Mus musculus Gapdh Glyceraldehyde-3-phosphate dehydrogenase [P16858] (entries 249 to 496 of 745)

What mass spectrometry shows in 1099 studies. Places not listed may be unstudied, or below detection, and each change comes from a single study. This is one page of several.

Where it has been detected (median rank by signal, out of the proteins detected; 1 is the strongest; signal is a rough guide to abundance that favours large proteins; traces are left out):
dorsal root ganglion: #45 of 7900 (3 studies, 22 to 110)
gonadal white adipocytes: #45 of 7600 (1 study)
neural progenitor cells: #25 of 2400 (3 studies, 12 to 160)
back skin: #31 of 3600 (1 study)
lens fiber cells: #25 of 2300 (1 study)
kidney glomerulus: #50 of 8800 (1 study)
cortical cultures: #28 of 2700 (2 studies, 18 to 39)
neuroblastoma tumor: #50 of 8200 (2 studies, 13 to 88)
testis: #42 of 5500 (8 studies, middle half 22 to 50)
prostate: #32 of 3100 (2 studies, 24 to 39)
heart infarct border zone: #32 of 2900 (1 study)
C2C12 cells: #36 of 3600 (2 studies, 4 to 68)
lung neutrophils: #38 of 4000 (2 studies, 12 to 64)
spleen B cells: #48 of 5900 (2 studies, 20 to 75)
podocytes: #37 of 3500 (1 study)
Renca cells: #19 of 920 (1 study)
dorsal root ganglion macrophages: #27 of 1900 (1 study)
forearm bone: #51 of 6400 (1 study)
pelvis: #50 of 6100 (1 study)
full-grown oocytes: #36 of 3200 (2 studies, 28 to 45)
Paneth cells: #44 of 4600 (1 study)
liver sinusoidal endothelial cells: #53 of 6500 (1 study)
oocytes and preimplantation embryos: #34 of 2600 (1 study)
skin fibroblasts: #49 of 5400 (1 study)
cardiomyocytes: #27 of 1600 (4 studies, 6 to 53)
MC3T3 cells: #15 of 480 (1 study)
hepatocytes: #42 of 3600 (4 studies, 9 to 160)
submandibular gland: #43 of 3900 (1 study)
small intestine epithelium: #47 of 4200 (2 studies, 23 to 71)
embryo: #53 of 5400 (2 studies, 9 to 97)
preosteoclasts: #54 of 5600 (1 study)
spinal cord stem cell cultures: #51 of 4900 (1 study)
PMJ2-R cells: #14 of 370 (1 study)
bone marrow inflammatory monocytes: #61 of 6700 (1 study)
lung: #56 of 5400 (20 studies, middle half 30 to 82)
forebrain: #54 of 4700 (2 studies, 4 to 100)
bone marrow pro/pre-B cells: #51 of 4200 (1 study)
Paneth cells (Mus musculus with Salmonella enterica): #54 of 4600 (1 study)
blastocyst: #52 of 4200 (5 studies, 14 to 170)
intestine: #64 of 6000 (4 studies, 22 to 240)
1-cell embryo: #37 of 2000 (2 studies, 32 to 42)
intestinal dendritic cells: #20 of 580 (1 study)
hepatocellular carcinoma tumor: #28 of 1100 (1 study)
tendon: #41 of 2300 (3 studies, 11 to 110)
skin: #44 of 2600 (4 studies, 17 to 170)
carotid artery: #15 of 300 (1 study)
KPK cells: #53 of 3700 (1 study)
forebrain excitatory neurons: #60 of 4700 (1 study)
ear dermis: #39 of 2000 (1 study)
8-cell embryo: #39 of 1900 (4 studies, 30 to 77)
primary neurons: #27 of 900 (1 study)
oocytes: #40 of 2000 (8 studies, middle half 34 to 49)
calvaria: #61 of 4600 (1 study)
colon (Mus musculus with Citrobacter rodentium): #64 of 4700 (1 study)
2-cell embryo: #42 of 1800 (2 studies, 34 to 49)
4-cell embryo: #40 of 1700 (4 studies, 34 to 70)
gastric epithelial cells: #64 of 4400 (1 study)
myeloid-derived suppressor cells: #18 of 340 (1 study)
bone marrow neutrophils: #62 of 3700 (4 studies, 24 to 280)
femur: #63 of 3700 (2 studies, 51 to 75)
distal colon: #80 of 6000 (1 study)
MII oocytes: #64 of 3800 (4 studies, 30 to 130)
metaphase II oocytes: #42 of 1600 (1 study)
reticulocytes: #47 of 2000 (1 study)
pancreatic beta cells: #56 of 2700 (2 studies, 20 to 92)
late 2-cell embryo: #78 of 5200 (2 studies, 77 to 80)
small intestine: #79 of 5200 (3 studies, 11 to 110)
proximal colon: #85 of 5900 (1 study)
late 1-cell embryo: #81 of 5200 (2 studies)
colon crypt stem cells: #46 of 1600 (1 study)
lineage-negative bone marrow cells: #75 of 4000 (1 study)
somatosensory cortex: #19 of 250 (1 study)
frontal cortex: #80 of 4200 (3 studies, 2 to 83)
renal proximal tubule cells: #56 of 2000 (1 study)
alveolar type 2 cells: #76 of 3700 (1 study)
colon enterocytes: #51 of 1500 (1 study)
morula: #66 of 2400 (4 studies, 50 to 240)
olfactory bulb: #81 of 3600 (3 studies, 5 to 120)
sperm: #93 of 4200 (3 studies, 70 to 170)
colon tuft cells: #42 of 830 (1 study)
back skin dermis: #64 of 1900 (1 study)
colon secretory progenitor cells: #50 of 1100 (1 study)
naive CD4+ T cells: #88 of 3500 (4 studies, 11 to 200)
colon absorptive progenitor cells: #61 of 1600 (1 study)
ileum: #96 of 3800 (2 studies, 89 to 100)
bronchoalveolar lavage fluid: #41 of 690 (4 studies, 40 to 110)
skeletal muscle fibers: #60 of 1500 (3 studies, 37 to 110)
bone marrow myeloid cells: #28 of 300 (1 study)
cornea: #52 of 1000 (2 studies, 30 to 74)
activated CD4+ T cells: #110 of 4600 (2 studies, 93 to 140)
skeletal muscle endothelial cells: #48 of 810 (1 study)
colon contents: #8 of 21 (1 study)
colon epithelium (Mus musculus with Citrobacter rodentium): #140 of 6300 (1 study)
mammary xenograft tumor (Homo sapiens with Mus musculus): #160 of 8100 (1 study)
saliva: #97 of 2700 (1 study)
synovial fluid: #84 of 2000 (1 study)
intestinal crypts: #120 of 3800 (2 studies, 100 to 130)
humerus: #31 of 240 (1 study)
cerebral microvessels: #100 of 2300 (1 study)
tear fluid: #78 of 1300 (2 studies, 75 to 81)
heart endothelial cells: #62 of 820 (1 study)
lung endothelial cells: #68 of 900 (1 study)
pancreas: #140 of 3700 (4 studies, 88 to 230)
trachea: #88 of 1300 (1 study)
cornea (Mus musculus with Homo sapiens): #71 of 830 (1 study)
round spermatids: #200 of 6100 (2 studies, 92 to 300)
seminal vesicle: #63 of 560 (1 study)
gonadal white adipose tissue: #90 of 1000 (1 study)
J774A.1 macrophages: #28 of 98 (1 study)
jejunum: #190 of 4500 (4 studies, 20 to 4600)
type II pneumocytes: #120 of 1600 (1 study)
cecal contents (microbial community with Mus musculus): #120 of 1800 (1 study)
oral lavage: #44 of 200 (1 study)
cerebrospinal fluid: #100 of 1100 (7 studies, 62 to 170)
efferent mesenteric lymph: #84 of 350 (1 study)
amniotic fluid: #110 of 530 (1 study)
peritoneal fluid: #63 of 160 (1 study)
feces: #63 of 140 (1 study)
lacrimal gland: #210 of 1500 (1 study)
ascites: #220 of 1500 (2 studies, 210 to 220)
KP-1 cells: #340 of 3600 (1 study)
urinary catheter (Mus musculus with Enterococcus faecalis): #68 of 140 (1 study)
dendritic cells: #140 of 560 (1 study)
feces (microbial community with Mus musculus): #160 of 680 (3 studies, 74 to 440)
intestinal smooth muscle: #200 of 960 (1 study)
urine: #160 of 600 (6 studies, 81 to 330)
blood plasma (Mus musculus with Candida albicans): #170 of 450 (1 study)
blood serum: #210 of 600 (4 studies, 78 to 390)
blood plasma: #240 of 630 (14 studies, middle half 150 to 270)
afferent mesenteric lymph: #190 of 330 (1 study)
blood basophils: #680 of 3700 (1 study)
macrophages: #920 of 5500 (2 studies, 13 to 1800)
intestinal crypt (Paneth cell-enriched): #540 of 1000 (1 study)
intestinal villus: #580 of 1000 (1 study)
adult worm (Schistosoma mansoni with Mus musculus): #740 of 1300 (1 study)
bloodstream-form parasites (Trypanosoma brucei brucei with Mus musculus): #1800 of 5300 (1 study)
thalamus: #2800 of 5200 (2 studies, 6 to 5500)

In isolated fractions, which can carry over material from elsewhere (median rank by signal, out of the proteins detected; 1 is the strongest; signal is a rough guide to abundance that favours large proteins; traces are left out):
mesothelial cells, cytosol: #1 of 4200 (1 study)
retina, membranes: #1 of 4200 (1 study)
cancer-associated fibroblasts, culture medium: #1 of 3400 (1 study)
retina outer nuclear layer, outer nuclear layer: #2 of 3200 (1 study)
embryonic fibroblasts, cytoplasm: #2 of 2000 (1 study)
gastrocnemius muscle, soluble fraction: #3 of 4300 (1 study)
skeletal muscle, soluble fraction: #3 of 3100 (1 study)
retina photoreceptor segments, photoreceptor segments: #3 of 3000 (1 study)
cerebral cortex, cytosol: #5 of 8200 (1 study)
hippocampus, cytosol: #5 of 7800 (1 study)
brain, synaptic vesicles: #4 of 3100 (1 study)
frontal cortex, synaptosomes: #4 of 3000 (1 study)
RAW264.7 cells, phagosomes: #4 of 2800 (1 study)
kidney, nuclear extract: #7 of 7200 (1 study)
small intestinal epithelial cells, cytosol: #6 of 4900 (1 study)
embryonic stem cells, cytosol: #5 of 3300 (1 study)
liver, nuclear extract: #8 of 6500 (1 study)
E0771 LM2 cells, plasma membrane: #6 of 3300 (1 study)
hippocampus, soluble fraction: #4 of 1500 (1 study)
cerebral cortex, synaptosomes: #8 of 6400 (2 studies, 3 to 14)
small intestinal epithelial cells, membranes: #9 of 6400 (1 study)
bone marrow, cytoplasm: #10 of 7300 (1 study)
bone marrow, membranes: #11 of 8500 (1 study)
liver, extracellular matrix: #7 of 2800 (1 study)
stem cells, chromatin: #10 of 4300 (1 study)
mesothelial cells, membranes: #12 of 6000 (1 study)
GT1-7 cells, light organelle pellet: #10 of 3500 (1 study)
brain endothelial cells, extracellular vesicles: #12 of 4900 (1 study)
intestinal organoids, mitochondria: #9 of 2700 (1 study)
bone marrow neutrophils, neutrophil extracellular traps: #12 of 4600 (1 study)
skeletal muscle, cytosol: #7 of 1500 (1 study)
bone marrow neutrophils, neutrophil extracellular traps (Mus musculus with SFTS virus): #13 of 4200 (1 study)
inferior colliculus, synaptosome-enriched P2 fraction: #14 of 4700 (1 study)
epiblast stem cells, chromatin: #13 of 4000 (1 study)
cortical neurons, axons: #7 of 1100 (1 study)
cortical neuron neurites, neurites: #14 of 4500 (1 study)
cerebellar neurons, axons: #7 of 1100 (1 study)
lung, nuclear extract: #18 of 7400 (1 study)
MIN6 cells, extracellular vesicles: #7 of 1100 (1 study)
striatum synaptosomes, synaptosomes: #11 of 2500 (1 study)
cortical neuron soma, soma: #17 of 5800 (1 study)
primary myoblasts, cytoplasm: #14 of 3800 (1 study)
brain, synaptoneurosomes: #16 of 4300 (1 study)
induced regulatory T cells, cell surface: #12 of 2400 (1 study)
hepatic stellate cells, cytosol: #14 of 3100 (1 study)
Neuro-2a cells, soluble fraction: #9 of 1300 (1 study)
GT1-7 cells, mitochondria: #15 of 3400 (1 study)
hippocampus, P2 membrane fraction: #14 of 2900 (1 study)
TKE2 cells, extracellular vesicles: #9 of 1200 (1 study)
liver, membranes: #16 of 3500 (1 study)
MC38 cells, culture medium: #13 of 1800 (1 study)
embryonic fibroblasts, membranes: #19 of 3700 (1 study)
synaptosomes: #16 of 2300 (2 studies, 14 to 17)
hippocampus, synaptosomes: #20 of 3900 (6 studies, 3 to 71)
skeletal muscle, integral membranes: #11 of 1100 (1 study)
bone marrow-derived macrophages, phagosomes: #16 of 2100 (1 study)
dental epithelium, cytoplasm: #10 of 790 (1 study)
embryonic stem cells, nucleus: #27 of 5400 (2 studies, 6 to 48)
spinal cord, insoluble fraction: #24 of 3800 (1 study)
brain, mitochondria: #19 of 2400 (3 studies, 9 to 60)
4T1 cells, small extracellular vesicles: #23 of 3300 (2 studies)
RAW264.7 osteoclast-like cells, extracellular vesicles: #10 of 610 (1 study)
brain, membranes: #25 of 3700 (4 studies, 14 to 38)
Melan-A cells, extracellular vesicles: #12 of 830 (1 study)
early differentiated embryonic stem cells, chromatin: #28 of 4200 (1 study)
cultured cancer cell lines, extracellular vesicles: #16 of 1400 (1 study)
B16-F10 cells, extracellular vesicles: #18 of 1400 (2 studies, 12 to 23)
liver, cytoplasm: #38 of 6600 (1 study)
hippocampus, FACS-sorted mossy fiber synaptosomes: #25 of 2400 (1 study)
iKras PDAC cells, OOPS organic phase: #26 of 2600 (1 study)
urinary bladder, integral membranes: #22 of 1800 (1 study)
astrocytes, culture medium: #31 of 3400 (1 study)
brain, synaptosomes: #23 of 1800 (1 study)
heart, decellularized extracellular matrix: #28 of 2600 (1 study)
B16-F1 cells, extracellular vesicles: #21 of 1500 (1 study)
cytotoxic T cells, extracellular vesicles: #18 of 1100 (2 studies, 10 to 26)
pancreas, soluble fraction: #36 of 4000 (1 study)
67NR cells, extracellular vesicles: #13 of 510 (1 study)
striatum, synaptic mitochondria: #19 of 1000 (1 study)
striatum, synaptic membranes: #32 of 2700 (2 studies, 29 to 35)
hepatic stellate cells, membranes: #40 of 3900 (1 study)
C2C12 cells, extracellular vesicles: #15 of 540 (1 study)
MIN6 cells, culture medium: #22 of 1100 (1 study)
T-cell blasts, T-cell immunological synaptosomes: #40 of 3300 (1 study)
skeletal muscle, myofibrillar fraction: #23 of 1100 (1 study)
lens, membranes: #13 of 330 (1 study)
T cells, extracellular vesicles: #18 of 620 (1 study)
4T1 cells, big extracellular vesicles: #18 of 620 (1 study)
forebrain, integral membranes: #32 of 1900 (1 study)
Matrigel, extracellular matrix: #16 of 460 (1 study)
Tm1 cells, culture medium: #23 of 940 (1 study)
brain, extracellular vesicles: #27 of 1300 (5 studies, 5 to 110)
striatum, extracellular vesicles: #22 of 790 (1 study)
striatum, synaptosomes: #52 of 4300 (2 studies, 40 to 65)
RAW264.7 cells, exosomes: #23 of 790 (1 study)
brain and spinal cord, myelin: #55 of 4400 (1 study)
C2C12 cells, cytoplasm: #70 of 6900 (1 study)
embryonic stem cells, nuclear extract: #48 of 3200 (2 studies, 13 to 83)
kidney, ribosomes: #15 of 310 (1 study)
brain, amyloid plaques: #21 of 610 (1 study)
3T3-L1 adipocytes, lipid droplets: #5 of 34 (1 study)
B16-F10 cells, protein aggregates: #32 of 1400 (1 study)
brain, myelin: #22 of 640 (5 studies, 8 to 41)
B16-F1R2 cells, extracellular vesicles: #34 of 1500 (1 study)
cerebral cortex, synaptic fraction: #37 of 1700 (1 study)
lung, soluble fraction: #40 of 1900 (1 study)
striatum, crude synaptosomes: #27 of 830 (1 study)
dental epithelium, nucleus: #42 of 2000 (1 study)
bone marrow-derived dendritic cells, phagosomes: #45 of 2300 (1 study)
skeletal muscle, insoluble fraction: #40 of 1800 (1 study)
RAW264.7 cells, culture medium: #25 of 680 (1 study)